## AK1, Adenylate kinase isoenzyme 1 in Felis catus

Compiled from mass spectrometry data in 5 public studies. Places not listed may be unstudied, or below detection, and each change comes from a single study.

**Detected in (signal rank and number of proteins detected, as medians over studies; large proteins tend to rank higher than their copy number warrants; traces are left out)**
* skeletal muscle	no. 31 of 2100 (1 study)
* brain	no. 200 of 1300 (1 study)
* heart	no. 190 of 530 (1 study)
* renal medulla	no. 680 of 2400 (1 study)
* renal cortex	no. 840 of 2600 (1 study)
* oocytes	no. 1700 of 3200 (1 study)